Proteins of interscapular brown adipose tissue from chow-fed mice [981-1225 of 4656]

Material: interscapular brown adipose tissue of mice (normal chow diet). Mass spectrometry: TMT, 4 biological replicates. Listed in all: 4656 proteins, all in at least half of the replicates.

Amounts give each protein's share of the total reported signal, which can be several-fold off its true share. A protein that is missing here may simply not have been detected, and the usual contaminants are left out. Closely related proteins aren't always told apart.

Cp (Ceruloplasmin): 0.028%; Ywhah (14-3-3 protein eta): 0.028%; Scrn3 (Secernin-3): 0.028%; Add1 (Alpha-adducin): 0.028%; Msra (Mitochondrial peptide methionine sulfoxide reductase): 0.028%; Atxn2 (Ataxin-2): 0.028%; Dnm1 (Dynamin-1): 0.028%; Sbds (Ribosome maturation protein SBDS): 0.028%; Api5 (Apoptosis inhibitor 5): 0.028%; Rab2a (Ras-related protein Rab-2A): 0.028%; Ctnnb1 (Catenin beta-1): 0.028%; Ap3d1 (AP-3 complex subunit delta-1): 0.028%; Cryz (Quinone oxidoreductase): 0.028%; Atp2b4 (E9Q828_MOUSE Protein Atp2b4): 0.028%; Msi2 (RNA-binding protein Musashi homolog 2): 0.028%; Copg1 (Coatomer subunit gamma-1): 0.028%; Dmtn (Dematin): 0.028%; Snrnp200 (U5 small nuclear ribonucleoprotein 200 kDa helicase): 0.028%; Fnbp1l (Formin-binding protein 1-like): 0.028%; Rpsa (Small ribosomal subunit protein uS2): 0.028%; Mars1 (Methionine--tRNA ligase, cytoplasmic): 0.028%; Rpl8 (Large ribosomal subunit protein uL2): 0.028%; Rpl32 (Large ribosomal subunit protein eL32): 0.028%; Ndufb7 (NADH dehydrogenase [ubiquinone] 1 beta subcomplex subunit 7): 0.028%.
Glg1 (Golgi apparatus protein 1): 0.028%; Coq6 (Ubiquinone biosynthesis monooxygenase COQ6, mitochondrial): 0.028%; Ppib (Peptidyl-prolyl cis-trans isomerase B): 0.028%; Mrps9 (Small ribosomal subunit protein uS9m): 0.028%; Col3a1 (Collagen alpha-1(III) chain): 0.027%; Psmc5 (26S proteasome regulatory subunit 8): 0.027%; Uqcrq (Cytochrome b-c1 complex subunit 8): 0.027%; Eftud2 (116 kDa U5 small nuclear ribonucleoprotein component): 0.027%; Vps4a (Vacuolar protein sorting-associated protein 4A): 0.027%; Arhgap35 (Rho GTPase-activating protein 35): 0.027%; Dync1i2 (Cytoplasmic dynein 1 intermediate chain 2): 0.027%; Rpl13a (Large ribosomal subunit protein uL13): 0.027%; Eif3c (Eukaryotic translation initiation factor 3 subunit C): 0.027%; Pank1 (Pantothenate kinase 1): 0.027%; Urod (Uroporphyrinogen decarboxylase): 0.027%; Acot1 (Acyl-coenzyme A thioesterase 1): 0.027%; Cox7a2 (Cytochrome c oxidase subunit 7A2, mitochondrial): 0.027%; Arhgdia (Rho GDP-dissociation inhibitor 1): 0.027%; Dhx30 (ATP-dependent RNA helicase DHX30): 0.027%; Eloc (Elongin-C): 0.027%; Mecp2 (Methyl-CpG-binding protein 2): 0.027%; Maoa (Amine oxidase [flavin-containing] A): 0.027%; Adipoq (Adiponectin): 0.027%; Macrod1 (ADP-ribose glycohydrolase MACROD1): 0.027%.
Hmgcl (Hydroxymethylglutaryl-CoA lyase, mitochondrial): 0.027%; Actr2 (Actin-related protein 2): 0.027%; Cul3 (Cullin-3): 0.027%; Eif2s3x (Eukaryotic translation initiation factor 2 subunit 3, X-linked): 0.027%; Mpz (E9QK82_MOUSE Myelin protein P0): 0.027%; Psap (Prosaposin): 0.027%; Cdh13 (Cadherin-13): 0.027%; Col14a1 (Collagen alpha-1(XIV) chain): 0.027%; Agk (Acylglycerol kinase, mitochondrial): 0.027%; Memo1 (Protein MEMO1): 0.027%; Supv3l1 (ATP-dependent RNA helicase SUPV3L1, mitochondrial): 0.026%; Gmfb (Glia maturation factor beta): 0.026%; RTRAF (RNA transcription, translation and transport factor protein): 0.026%; Anxa7 (Annexin A7): 0.026%; Grsf1 (G-rich sequence factor 1): 0.026%; Hnmt (Histamine N-methyltransferase): 0.026%; Armt1 (Damage-control phosphatase ARMT1): 0.026%; Tbc1d13 (TBC1 domain family member 13): 0.026%; Nadk2 (NAD kinase 2, mitochondrial): 0.026%; Atp6v1d (V-type proton ATPase subunit D): 0.026%; Atl2 (Atlastin-2): 0.026%; Ktn1 (F8VQC7_MOUSE Kinectin): 0.026%; Eif3i (Eukaryotic translation initiation factor 3 subunit I): 0.026%; Serpina1d (Alpha-1-antitrypsin 1-4): 0.026%.
Rps19 (Small ribosomal subunit protein eS19): 0.026%; Vps45 (Vacuolar protein sorting-associated protein 45): 0.026%; Zzef1 (Zinc finger ZZ-type and EF-hand domain-containing protein 1): 0.026%; Abhd14b (E9QN99_MOUSE Alpha/beta hydrolase domain-containing protein 14B): 0.026%; Nudt13 (NAD(P)H pyrophosphatase NUDT13, mitochondrial): 0.026%; Sgpl1 (Sphingosine-1-phosphate lyase 1): 0.026%; Gna11 (Guanine nucleotide-binding protein subunit alpha-11): 0.026%; Capns1 (Calpain small subunit 1): 0.026%; Epb4.1l1 (A2AUK5_MOUSE Band 4.1-like protein 1): 0.026%; Cmbl (Carboxymethylenebutenolidase homolog): 0.026%; Mrps33 (Small ribosomal subunit protein mS33): 0.026%; Golga3 (E9QP99_MOUSE Golgin subfamily A member 3): 0.026%; Comt (Catechol O-methyltransferase): 0.026%; Mrpl28 (Large ribosomal subunit protein bL28m): 0.026%; Pabpc1 (Polyadenylate-binding protein 1): 0.026%; Uba6 (Ubiquitin-like modifier-activating enzyme 6): 0.026%; Hsd17b10 (A2AFQ2_MOUSE 3-hydroxyacyl-CoA dehydrogenase type-2): 0.026%; Snx5 (Sorting nexin-5): 0.026%; Crot (Peroxisomal carnitine O-octanoyltransferase): 0.026%; Ywhaq (14-3-3 protein theta): 0.026%; Ces1c (Carboxylesterase 1C): 0.026%; Gstt2 (Glutathione S-transferase theta-2): 0.026%; Ero1a (ERO1-like protein alpha): 0.026%; Spg7 (Mitochondrial inner membrane m-AAA protease component paraplegin): 0.026%.
Tgfbi (Transforming growth factor-beta-induced protein ig-h3): 0.026%; Flot1 (Flotillin-1): 0.026%; Ppp1r12a (Protein phosphatase 1 regulatory subunit 12A): 0.026%; Cd1d1 (Antigen-presenting glycoprotein CD1d1): 0.026%; Cops4 (COP9 signalosome complex subunit 4): 0.025%; Myh4 (Myosin-4): 0.025%; Cox5a (Cytochrome c oxidase subunit 5A, mitochondrial): 0.025%; Ube2n (Ubiquitin-conjugating enzyme E2 N): 0.025%; Abcc1 (Multidrug resistance-associated protein 1): 0.025%; Asah1 (Acid ceramidase): 0.025%; Ccdc51 (Mitochondrial potassium channel): 0.025%; Actr3 (Actin-related protein 3): 0.025%; Creld1 (Protein disulfide isomerase Creld1): 0.025%; Ass1 (Argininosuccinate synthase): 0.025%; Ddx46 (Probable ATP-dependent RNA helicase DDX46): 0.025%; Apeh (Acylamino-acid-releasing enzyme): 0.025%; Coro7 (Coronin-7): 0.025%; Eif3j1 (Eukaryotic translation initiation factor 3 subunit J-A): 0.025%; Cdc42bpb (Serine/threonine-protein kinase MRCK beta): 0.025%; Pgp (Glycerol-3-phosphate phosphatase): 0.025%; Cpt1a (Carnitine O-palmitoyltransferase 1, liver isoform): 0.025%; Cobll1 (Cordon-bleu protein-like 1): 0.025%; Nid2 (Nidogen-2): 0.025%; Mrpl15 (Large ribosomal subunit protein uL15m): 0.025%.
Itsn1 (Intersectin-1): 0.025%; Apip (Methylthioribulose-1-phosphate dehydratase): 0.025%; Exoc7 (Exocyst complex component 7): 0.025%; Rtn4ip1 (NAD(P)H oxidoreductase RTN4IP1, mitochondrial): 0.025%; Ttn (Titin): 0.025%; Map2k1 (Dual specificity mitogen-activated protein kinase kinase 1): 0.025%; Mios (GATOR2 complex protein MIOS): 0.025%; Sf3b2 (Splicing factor 3B subunit 2): 0.025%; Ighg2b (Immunoglobulin heavy constant gamma 2B): 0.025%; Ccdc22 (Coiled-coil domain-containing protein 22): 0.025%; Miga2 (Mitoguardin 2): 0.025%; Ralb (Ras-related protein Ral-B): 0.025%; Snx6 (Sorting nexin-6): 0.025%; Abhd15 (Protein ABHD15): 0.025%; Usp47 (Ubiquitin carboxyl-terminal hydrolase 47): 0.025%; Prkaa1 (5'-AMP-activated protein kinase catalytic subunit alpha-1): 0.025%; Rps5 (Small ribosomal subunit protein uS7): 0.025%; Lnpep (Leucyl-cystinyl aminopeptidase): 0.025%; Trmt10c (tRNA methyltransferase 10 homolog C): 0.025%; Pcyt2 (Ethanolamine-phosphate cytidylyltransferase): 0.025%; Rps4x (Small ribosomal subunit protein eS4): 0.025%; Gsto1 (Glutathione S-transferase omega-1): 0.025%; Apoo (MICOS complex subunit Mic26): 0.025%; Adprh (ADP-ribosylhydrolase ARH1): 0.025%.
Galk2 (N-acetylgalactosamine kinase): 0.025%; Erap1 (Endoplasmic reticulum aminopeptidase 1): 0.025%; Rad23a (UV excision repair protein RAD23 homolog A): 0.025%; Mrpl46 (Large ribosomal subunit protein mL46): 0.025%; Ampd3 (AMP deaminase 3): 0.025%; Glyr1 (Cytokine-like nuclear factor N-PAC): 0.025%; Cfh (Complement factor H): 0.025%; Slc1a5 (Neutral amino acid transporter B(0)): 0.025%; Poldip3 (Polymerase delta-interacting protein 3): 0.025%; Nucb1 (Nucleobindin-1): 0.024%; Aldh3a2 (Aldehyde dehydrogenase family 3 member A2): 0.024%; Farp1 (FERM, ARHGEF and pleckstrin domain-containing protein 1): 0.024%; Cyb5a (Cytochrome b5): 0.024%; Larp4b (La-related protein 4B): 0.024%; Mtch1 (Mitochondrial carrier homolog 1): 0.024%; Slc12a7 (Solute carrier family 12 member 7): 0.024%; Larp4 (La-related protein 4): 0.024%; Rab3gap1 (Rab3 GTPase-activating protein catalytic subunit): 0.024%; Rars1 (Arginine--tRNA ligase, cytoplasmic): 0.024%; Mrps26 (Small ribosomal subunit protein mS26): 0.024%; Osbp (Oxysterol-binding protein 1): 0.024%; Emc1 (ER membrane protein complex subunit 1): 0.024%; Nudt21 (Cleavage and polyadenylation specificity factor subunit 5): 0.024%; Hnrnpul1 (Heterogeneous nuclear ribonucleoprotein U-like protein 1): 0.024%.
Ppp2r5a (Serine/threonine-protein phosphatase 2A 56 kDa regulatory subunit alpha isoform): 0.024%; Rpl35a (Large ribosomal subunit protein eL33): 0.024%; Dynll1 (Dynein light chain 1, cytoplasmic): 0.024%; Eif4g2 (G3XA17_MOUSE Eukaryotic translation initiation factor 4 gamma 2): 0.024%; Ripk1 (Receptor-interacting serine/threonine-protein kinase 1): 0.024%; Hmgb3 (High mobility group protein B3): 0.024%; Srp72 (F8VQC1_MOUSE Signal recognition particle subunit SRP72): 0.024%; Cab39 (Calcium-binding protein 39): 0.024%; Pcbp1 (Poly(rC)-binding protein 1): 0.024%; Adck1 (AarF domain-containing protein kinase 1): 0.024%; Arfgap1 (ADP-ribosylation factor GTPase-activating protein 1): 0.024%; Uggt1 (UDP-glucose:glycoprotein glucosyltransferase 1): 0.024%; Gcdh (Glutaryl-CoA dehydrogenase, mitochondrial): 0.024%; Psmd11 (26S proteasome non-ATPase regulatory subunit 11): 0.024%; Cyp2b10 (Q9WUD0_MOUSE Cytochrome P450 2B10): 0.024%; Gm20498 (E9PVN6_MOUSE Protein Gm20498): 0.024%; Iscu (Iron-sulfur cluster assembly enzyme ISCU): 0.024%; Sub1 (Activated RNA polymerase II transcriptional coactivator p15): 0.024%; Sfxn5 (Sideroflexin-5): 0.024%; Ythdf3 (YTH domain-containing family protein 3): 0.024%; Ank2 (Ankyrin-2): 0.024%; Retsat (All-trans-retinol 13,14-reductase): 0.024%; Eif2s2 (Eukaryotic translation initiation factor 2 subunit 2): 0.024%; Dhdh (Trans-1,2-dihydrobenzene-1,2-diol dehydrogenase): 0.024%.
Rab14 (Ras-related protein Rab-14): 0.024%; Lims2 (LIM and senescent cell antigen-like-containing domain protein 2): 0.024%; Pgm2 (Phosphopentomutase): 0.024%; Sgce (Epsilon-sarcoglycan): 0.024%; Hnrnpul2 (Heterogeneous nuclear ribonucleoprotein U-like protein 2): 0.024%; Cnn2 (Calponin-2): 0.024%; Acin1 (Apoptotic chromatin condensation inducer in the nucleus): 0.024%; Oxsr1 (Serine/threonine-protein kinase OSR1): 0.024%; Rab3d (Ras-related protein Rab-3D): 0.024%; Nedd4l (E3 ubiquitin-protein ligase NEDD4-like): 0.024%; Zyx (Zyxin): 0.023%; Clta (B1AWE0_MOUSE Clathrin light chain A): 0.023%; Slc3a2 (Amino acid transporter heavy chain SLC3A2): 0.023%; Cenpv (Centromere protein V): 0.023%; Ecsit (Evolutionarily conserved signaling intermediate in Toll pathway, mitochondrial): 0.023%; Mrpl12 (Large ribosomal subunit protein bL12m): 0.023%; Nlrx1 (NLR family member X1): 0.023%; Fkbp5 (Peptidyl-prolyl cis-trans isomerase FKBP5): 0.023%; Usp24 (Ubiquitin carboxyl-terminal hydrolase 24): 0.023%; Sec62 (Translocation protein SEC62): 0.023%; C8a (Complement component C8 alpha chain): 0.023%; Afg3l1 (Mitochondrial inner membrane m-AAA protease component AFG3L1): 0.023%; Eif2a (Eukaryotic translation initiation factor 2A): 0.023%; H2az1 (Histone H2A.Z): 0.023%.
Alas1 (5-aminolevulinate synthase, non-specific, mitochondrial): 0.023%; Cyb5r1 (NADH-cytochrome b5 reductase 1): 0.023%; Snx9 (Sorting nexin-9): 0.023%; Cfi (Complement factor I): 0.023%; Rab11b (Ras-related protein Rab-11B): 0.023%; Ndufb9 (NADH dehydrogenase [ubiquinone] 1 beta subcomplex subunit 9): 0.023%; F2 (Prothrombin): 0.023%; Ik (Protein Red): 0.023%; Hcfc1 (Host cell factor 1): 0.023%; Gfpt1 (Glutamine--fructose-6-phosphate aminotransferase [isomerizing] 1): 0.023%; Mrps30 (Large ribosomal subunit protein mL65): 0.023%; Prkar2a (Q8K1M3_MOUSE Protein kinase, cAMP dependent regulatory, type II alpha): 0.023%; Clasp2 (CLIP-associating protein 2): 0.023%; Tmed4 (Transmembrane emp24 domain-containing protein 4): 0.023%; Rpl13 (Large ribosomal subunit protein eL13): 0.023%; Ears2 (Nondiscriminating glutamyl-tRNA synthetase EARS2, mitochondrial): 0.023%; Ndufa2 (NADH dehydrogenase [ubiquinone] 1 alpha subcomplex subunit 2): 0.023%; Pnpla2 (Patatin-like phospholipase domain-containing protein 2): 0.023%; Srpra (Signal recognition particle receptor subunit alpha): 0.023%; Ap2m1 (AP-2 complex subunit mu): 0.023%; Sh3glb1 (Endophilin-B1): 0.023%; Ap1m1 (AP-1 complex subunit mu-1): 0.023%; Eps15 (Epidermal growth factor receptor substrate 15): 0.023%; Dnajc5 (DnaJ homolog subfamily C member 5): 0.023%.
Smarcc2 (SWI/SNF complex subunit SMARCC2): 0.023%; Atp6v1f (V-type proton ATPase subunit F): 0.023%; Timm23 (Mitochondrial import inner membrane translocase subunit Tim23): 0.023%; Esd (S-formylglutathione hydrolase): 0.023%; Ogfr (Opioid growth factor receptor): 0.023%.